# Escherichia coli lptD, LPS-assembly protein LptD

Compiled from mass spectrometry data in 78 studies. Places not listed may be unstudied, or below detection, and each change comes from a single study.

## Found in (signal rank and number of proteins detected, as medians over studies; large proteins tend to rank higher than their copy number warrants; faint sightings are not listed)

- cultured cells (Escherichia coli with Escherichia virus T7) | rank 270 of 2700 (1 study)
- cultured cells | rank 430 of 1700 (64 studies, middle half 300 to 610)
- biofilm | rank 570 of 2100 (2 studies, 330 to 810)
- cultured cells (Escherichia coli with Piromyces finnis) | rank 500 of 1600 (1 study)
- adhered cells | rank 410 of 1000 (1 study)
- cultured cells (Escherichia coli with Eggerthella lenta) | rank 550 of 1300 (1 study)
- cultured cells (Escherichia coli with Escherichia phage hildybeyeler) | rank 840 of 2400 (1 study)
- SNU-C5 cells (Homo sapiens with Escherichia coli) | rank 5300 of 9100 (1 study)

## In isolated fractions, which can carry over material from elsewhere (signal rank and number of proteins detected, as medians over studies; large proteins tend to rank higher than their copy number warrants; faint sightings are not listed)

- cultured cells, membrane vesicles, gradient fraction 8 | rank 10 of 2000 (1 study)
- cultured cells, membrane vesicles | rank 9 of 1500 (1 study)
- cultured cells, membrane vesicles, gradient fraction 10 | rank 9 of 1100 (1 study)
- cultured cells, membrane vesicles, gradient fraction 7 | rank 12 of 2000 (1 study)
- cultured cells, membrane vesicles, gradient fraction 11 | rank 12 of 1900 (1 study)
- cultured cells, membrane vesicles, gradient fraction 6 | rank 23 of 2000 (1 study)
- cultured cells, outer membrane | rank 11 of 400 (1 study)
- cultured cells, membranes | rank 29 of 1600 (2 studies, 27 to 31)
- cultured cells, Tris/SDS-soluble fraction | rank 28 of 650 (1 study)
- cultured cells, membrane vesicles, gradient fraction 5 | rank 63 of 2000 (1 study)
- cultured cells, extracellular vesicles | rank 67 of 580 (1 study)
- cultured cells, protein aggregates | rank 140 of 2400 (1 study)
- cultured cells, membrane vesicles, gradient fraction 4 | rank 130 of 2000 (1 study)
- cultured cells, inclusion bodies | rank 100 of 1100 (1 study)
- cultured cells, Tris/Triton X-100-soluble fraction | rank 100 of 820 (1 study)
- cultured cells, insoluble fraction | rank 190 of 1900 (3 studies, 92 to 550)
- cultured cells, cell surface | rank 130 of 700 (1 study)

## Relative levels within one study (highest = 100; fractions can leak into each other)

- fractions of cultured cells: membrane vesicles 100, membrane vesicles, gradient fraction 10 96, membrane vesicles, gradient fraction 8 91, membrane vesicles, gradient fraction 11 68, down to membrane vesicles, gradient fraction 2 9
- fractions of cultured cells: Tris/SDS-soluble fraction 100, Tris/Triton X-100-soluble fraction 39

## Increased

- 90 min outgrowth vs stationary phase (0 min) — Escherichia coli K-12 cells growing in LB — 2.3x (n=2)
- 5x rnpA49 amplification vs rnpA49 parent, both at 40 C — Escherichia coli K-12 MG1655 cultures — 1.3x (n=2)
- EPEC-0 infection (2 h) vs uninfected — human SNU-C5 colorectal cancer cells — 4.3x (n=2)
- EPEC-1 infection (2 h) vs uninfected — human SNU-C5 colorectal cancer cells — 18x (n=2)
- EPEC-2 infection (2 h) vs uninfected — human SNU-C5 colorectal cancer cells — 15x (n=2)
- EPEC-1 TirAA infection (2 h) vs uninfected — human SNU-C5 colorectal cancer cells — 21x (n=2)

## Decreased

- exponential phase vs lag phase — OOPS interphase (protein-RNA adducts) from UV-cross-linked Escherichia coli K-12 DH5α cells grown in M9LB medium — 1.6x (n=3)
- early stationary phase vs exponential phase — OOPS interphase (protein-RNA adducts) from UV-cross-linked Escherichia coli K-12 DH5α cells grown in M9LB medium — 1.6x (n=3)

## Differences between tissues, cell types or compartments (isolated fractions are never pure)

- Tris/Triton X-100-soluble fraction vs Tris-soluble fraction — Escherichia coli K-12 MG1655 cells grown in LB to early stationary phase — quantified only in Triton-soluble (n=3)
- Tris/SDS-soluble fraction vs Tris-soluble fraction — Escherichia coli K-12 MG1655 cells grown in LB to early stationary phase — quantified only in SDS-soluble (n=3)
- outer membrane vesicles vs parent whole bacteria — Escherichia coli cultured cells — 120x higher (n=3)